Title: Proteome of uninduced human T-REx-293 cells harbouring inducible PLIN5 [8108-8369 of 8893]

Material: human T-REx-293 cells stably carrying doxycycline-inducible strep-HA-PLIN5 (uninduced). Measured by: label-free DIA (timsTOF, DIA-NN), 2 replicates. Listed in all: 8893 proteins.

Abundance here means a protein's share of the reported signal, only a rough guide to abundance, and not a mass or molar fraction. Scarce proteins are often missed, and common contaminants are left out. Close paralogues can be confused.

CORO2B [Q9UQ03]: 6.5 ppm; RTN4RL2 [Q86UN3]: 6.5 ppm; ZNF618 [Q5T7W0]: 6.5 ppm; SYN2 [Q92777]: 6.5 ppm; SPIN4 [Q56A73]: 6.5 ppm; ASAP2 [O43150]: 6.5 ppm; ZRSR2 [Q15696]: 6.5 ppm; ANTKMT [Q9BQD7]: 6.5 ppm.
S100PBP [Q96BU1]: 6.5 ppm; SERPINE1 [P05121]: 6.5 ppm; TADA2A [O75478]: 6.5 ppm; JRKL [Q9Y4A0]: 6.5 ppm; EMILIN3 [Q9NT22]: 6.5 ppm; MTHFSD [Q2M296]: 6.5 ppm; MCEE [Q96PE7]: 6.5 ppm; DEF8 [Q6ZN54]: 6.5 ppm.
PEDS1 [A5PLL7]: 6.5 ppm; SLCO4C1 [Q6ZQN7]: 6.5 ppm; ZNF875 [P10072]: 6.5 ppm; PUS10 [Q3MIT2]: 6.5 ppm; MINDY2 [Q8NBR6]: 6.4 ppm; PHF19 [Q5T6S3]: 6.4 ppm; TRAPPC6A [O75865]: 6.4 ppm; HIGD2A [Q9BW72]: 6.4 ppm.
CEP164 [Q9UPV0]: 6.4 ppm; PHC1 [P78364]: 6.4 ppm; MNT [Q99583]: 6.4 ppm; TMEM248 [Q9NWD8]: 6.4 ppm; JADE2 [Q9NQC1]: 6.4 ppm; HDAC5 [Q9UQL6]: 6.4 ppm; IFFO1 [Q0D2I5]: 6.4 ppm; PRR5 [P85299]: 6.4 ppm.
MMP15 [P51511]: 6.4 ppm; TM2D3 [Q9BRN9]: 6.4 ppm; CBFA2T2 [O43439]: 6.4 ppm; NEU3 [Q9UQ49]: 6.3 ppm; ZMIZ2/ZMIZ1 [Q8NF64]: 6.3 ppm; RIPK4 [P57078]: 6.3 ppm; PCGF3 [Q3KNV8]: 6.3 ppm; ADAM22 [Q9P0K1]: 6.3 ppm.
LGR4 [Q9BXB1]: 6.3 ppm; TACC2 [O95359]: 6.3 ppm; SEPSECS [Q9HD40]: 6.3 ppm; UVSSA [Q2YD98]: 6.3 ppm; HEG1 [Q9ULI3]: 6.3 ppm; ABCD1 [P33897]: 6.3 ppm; SEMA4B [Q9NPR2]: 6.3 ppm; DZIP3 [Q86Y13]: 6.3 ppm.
TNS3 [Q68CZ2]: 6.3 ppm; COMMD6 [Q7Z4G1]: 6.3 ppm; KRT7 [P08729]: 6.3 ppm; ASIC1 [P78348]: 6.3 ppm; ZNF3 [P17036]: 6.3 ppm; SULT1A3/SULT1A4 [P0DMM9]: 6.3 ppm; TRPM4 [Q8TD43]: 6.3 ppm; TCTN2 [Q96GX1]: 6.3 ppm.
SNAP25 [P60880]: 6.3 ppm; CERK [Q8TCT0]: 6.3 ppm; PCDHGC3 [Q9UN70]: 6.3 ppm; UNC5C [O95185]: 6.3 ppm; FRMPD4 [Q14CM0]: 6.2 ppm; MRNIP [Q6NTE8]: 6.2 ppm; TSPAN31 [Q12999]: 6.2 ppm; TCF19 [Q9Y242]: 6.2 ppm.
RGPD1/RGPD2 [P0DJD0]: 6.2 ppm; ICOSLG [O75144]: 6.2 ppm; NMNAT3 [Q96T66]: 6.2 ppm; NAT8L [Q8N9F0]: 6.2 ppm; DCBLD1 [Q8N8Z6]: 6.2 ppm; SECISBP2L [Q93073]: 6.2 ppm; ZNF335 [Q9H4Z2]: 6.2 ppm; SLC25A29 [Q8N8R3]: 6.2 ppm.
KLF16 [Q9BXK1]: 6.2 ppm; KLF3 [P57682]: 6.1 ppm; B4GALT3 [O60512]: 6.1 ppm; UNC93B1 [Q9H1C4]: 6.1 ppm; CCDC61 [Q9Y6R9]: 6.1 ppm; CLK1 [P49759]: 6.1 ppm; ZBTB24 [O43167]: 6.1 ppm; CTBS [Q01459]: 6.1 ppm.
WSB1 [Q9Y6I7]: 6.1 ppm; PRIMPOL [Q96LW4]: 6.1 ppm; ZNF227 [Q86WZ6]: 6.1 ppm; ZBTB12 [Q9Y330]: 6.1 ppm; YIPF1 [Q9Y548]: 6.1 ppm; TNK2 [Q07912]: 6.1 ppm; ZDHHC3 [Q9NYG2]: 6.1 ppm; SFXN5 [Q8TD22]: 6.1 ppm.
CGNL1 [Q0VF96]: 6.1 ppm; SH3BGRL2 [Q9UJC5]: 6.1 ppm; NAGPA [Q9UK23]: 6.1 ppm; GALNT10 [Q86SR1]: 6.1 ppm; NUDT6 [P53370]: 6.1 ppm; PRAME [P78395]: 6.1 ppm; KLHL13 [Q9P2N7]: 6.1 ppm; GALNT16 [Q8N428]: 6.1 ppm.
CYB5D2 [Q8WUJ1]: 6.1 ppm; STS [P08842]: 6.1 ppm; ZNF776 [Q68DI1]: 6.1 ppm; RELL1 [Q8IUW5]: 6 ppm; NPHP3 [Q7Z494]: 6 ppm; NUDT18 [Q6ZVK8]: 6 ppm; SIDT2 [Q8NBJ9]: 6 ppm; TRIM47 [Q96LD4]: 6 ppm.
DYRK1B [Q9Y463]: 6 ppm; GPATCH2L [Q9NWQ4]: 6 ppm; FAN1 [Q9Y2M0]: 6 ppm; VPS54 [Q9P1Q0]: 6 ppm; CPM [P14384]: 6 ppm; TYRO3 [Q06418]: 6 ppm; LENG9 [Q96B70]: 6 ppm; IL6ST [P40189]: 6 ppm.
C22orf39 [Q6P5X5]: 6 ppm; HPD [P32754]: 6 ppm; WDR17 [Q8IZU2]: 6 ppm; CUL9 [Q8IWT3]: 6 ppm; ALX1 [Q15699]: 6 ppm; FHOD3 [Q2V2M9]: 6 ppm; FBXL14 [Q8N1E6]: 6 ppm; SPON1 [Q9HCB6]: 6 ppm.
RETREG2 [Q8NC44]: 6 ppm; LRP5 [O75197]: 6 ppm; CEP85L [Q5SZL2]: 6 ppm; TMCC3 [Q9ULS5]: 5.9 ppm; ZSCAN29 [Q8IWY8]: 5.9 ppm; STK17B [O94768]: 5.9 ppm; RNF168 [Q8IYW5]: 5.9 ppm; ZNF174 [Q15697]: 5.9 ppm.
ZNF544 [Q6NX49]: 5.9 ppm; RNF130 [Q86XS8]: 5.9 ppm; CILK1 [Q9UPZ9]: 5.9 ppm; FAM117A [Q9C073]: 5.9 ppm; PRKCQ [Q04759]: 5.9 ppm; ARAP2 [Q8WZ64]: 5.9 ppm; TATDN2 [Q93075]: 5.9 ppm; HROB [Q8N3J3]: 5.9 ppm.
ZNF358 [Q9NW07]: 5.9 ppm; TSPAN33 [Q86UF1]: 5.9 ppm; TBC1D30 [Q9Y2I9]: 5.9 ppm; ASXL1 [Q8IXJ9]: 5.9 ppm; TMEM143 [Q96AN5]: 5.9 ppm; SLC26A6 [Q9BXS9]: 5.9 ppm; KIFC3 [Q9BVG8]: 5.8 ppm; CCDC9B [Q6ZUT6]: 5.8 ppm.
ZSWIM6 [Q9HCJ5]: 5.8 ppm; DCLK2 [Q8N568]: 5.8 ppm; CDH1 [P12830]: 5.8 ppm; ZBTB39 [O15060]: 5.8 ppm; TPGS2 [Q68CL5]: 5.8 ppm; SPPL2A [Q8TCT8]: 5.8 ppm; FAM210B [Q96KR6]: 5.8 ppm; CLCN6 [P51797]: 5.8 ppm.
C19orf44 [Q9H6X5]: 5.8 ppm; C2CD3 [Q4AC94]: 5.8 ppm; CNST [Q6PJW8]: 5.8 ppm; RAB9B [Q9NP90]: 5.8 ppm; MAPKAPK5 [Q8IW41]: 5.8 ppm; PLEKHM1 [Q9Y4G2]: 5.8 ppm; CTC1 [Q2NKJ3]: 5.8 ppm; PTGS2 [P35354]: 5.8 ppm.
TRNAU1AP [Q9NX07]: 5.8 ppm; KAT6B [Q8WYB5]: 5.7 ppm; TMEM35B [Q8NCS4]: 5.7 ppm; SC5D [O75845]: 5.7 ppm; SHROOM1 [Q2M3G4]: 5.7 ppm; SLF1 [Q9BQI6]: 5.7 ppm; AHDC1 [Q5TGY3]: 5.7 ppm; ZHX3 [Q9H4I2]: 5.7 ppm.
PRAG1 [Q86YV5]: 5.7 ppm; CEP95 [Q96GE4]: 5.7 ppm; ZNF337 [Q9Y3M9]: 5.7 ppm; ZNF526 [Q8TF50]: 5.7 ppm; NSUN3 [Q9H649]: 5.7 ppm; TMEM62 [Q0P6H9]: 5.7 ppm; CHCHD4 [Q8N4Q1]: 5.7 ppm; CPE [P16870]: 5.7 ppm.
ATP9B/ATP9A [O43861]: 5.7 ppm; CYP7B1 [O75881]: 5.7 ppm; IL10RB [Q08334]: 5.7 ppm; LZTS3 [O60299]: 5.7 ppm; ZNF22 [P17026]: 5.6 ppm; MYPN [Q86TC9]: 5.6 ppm; MAFG [O15525]: 5.6 ppm; LIMK2 [P53671]: 5.6 ppm.
HOXB6 [P17509]: 5.6 ppm; RASSF1 [Q9NS23]: 5.6 ppm; UNC13D [Q70J99]: 5.6 ppm; TRAIP [Q9BWF2]: 5.6 ppm; C6orf132 [Q5T0Z8]: 5.6 ppm; TMEM178B [H3BS89]: 5.6 ppm; COX11 [Q9Y6N1]: 5.6 ppm; CASP10 [Q92851]: 5.6 ppm.
FBXO33 [Q7Z6M2]: 5.6 ppm; FAM219A [Q8IW50]: 5.6 ppm; GON7 [Q9BXV9]: 5.6 ppm; APEX2 [Q9UBZ4]: 5.6 ppm; BCL11B [Q9C0K0]: 5.6 ppm; NLGN4X/NLGN4Y/NLGN2 [Q8N0W4]: 5.6 ppm; WNT5A [P41221]: 5.6 ppm; UQCRH [P07919]: 5.6 ppm.
CDH3 [P22223]: 5.6 ppm; RBKS [Q9H477]: 5.6 ppm; NBEAL1 [Q6ZS30]: 5.6 ppm; STRIP2 [Q9ULQ0]: 5.6 ppm; RTL6 [Q6ICC9]: 5.6 ppm; RAD54L [Q92698]: 5.5 ppm; LTBP1 [Q14766]: 5.5 ppm; SKIL [P12757]: 5.5 ppm.
METTL6 [Q8TCB7]: 5.5 ppm; DNASE1L1 [P49184]: 5.5 ppm; ITPKA [P23677]: 5.5 ppm; CECR2 [Q9BXF3]: 5.5 ppm; RAP1GAP2 [Q684P5]: 5.5 ppm; POLQ [O75417]: 5.5 ppm; MIB2 [Q96AX9]: 5.5 ppm; SIX5 [Q8N196]: 5.5 ppm.
EIF4EBP1 [Q13541]: 5.5 ppm; MSANTD2 [Q6P1R3]: 5.5 ppm; PIM1 [P11309]: 5.5 ppm; CELSR2 [Q9HCU4]: 5.5 ppm; MARVELD3 [Q96A59]: 5.4 ppm; DENND3 [A2RUS2]: 5.4 ppm; TEP1 [Q99973]: 5.4 ppm; COL4A1 [P02462]: 5.4 ppm.
FBXL15 [Q9H469]: 5.4 ppm; ASB7 [Q9H672]: 5.4 ppm; RFXANK [O14593]: 5.4 ppm; Mgu [P10746]: 5.4 ppm; SETD6 [Q8TBK2]: 5.4 ppm; NDST2 [P52849]: 5.4 ppm; VASN [Q6EMK4]: 5.4 ppm; IRAK1BP1 [Q5VVH5]: 5.4 ppm.
FBXL16 [Q8N461]: 5.4 ppm; ZDHHC9 [Q9Y397]: 5.4 ppm; SCARA3 [Q6AZY7]: 5.4 ppm; WDFY2 [Q96P53]: 5.4 ppm; TTC31 [Q49AM3]: 5.4 ppm; ZNF212 [Q9UDV6]: 5.4 ppm; FBLIM1 [Q8WUP2]: 5.4 ppm; MEA1 [Q16626]: 5.4 ppm.
DOCK8 [Q8NF50]: 5.4 ppm; LPIN3 [Q9BQK8]: 5.4 ppm; TCAIM [Q8N3R3]: 5.3 ppm; TCHP [Q9BT92]: 5.3 ppm; SMOC1 [Q9H4F8]: 5.3 ppm; NTAQ1 [Q96HA8]: 5.3 ppm; BICC1 [Q9H694]: 5.3 ppm; CBFA2T3 [O75081]: 5.3 ppm.
MKNK2 [Q9HBH9]: 5.3 ppm; ZNF417/ZNF587 [Q8TAU3]: 5.3 ppm; FBXO6 [Q9NRD1]: 5.3 ppm; SLC25A38 [Q96DW6]: 5.3 ppm; GLI2 [P10070]: 5.2 ppm; CSPG4 [Q6UVK1]: 5.2 ppm; TSC22D3 [Q99576]: 5.2 ppm; SSH3 [Q8TE77]: 5.2 ppm.
LOX [P28300]: 5.2 ppm; GGACT [Q9BVM4]: 5.2 ppm; EMP3 [P54852]: 5.2 ppm; NPRL2 [Q8WTW4]: 5.2 ppm; INAFM2 [P0DMQ5]: 5.2 ppm; RCOR2 [Q8IZ40]: 5.2 ppm.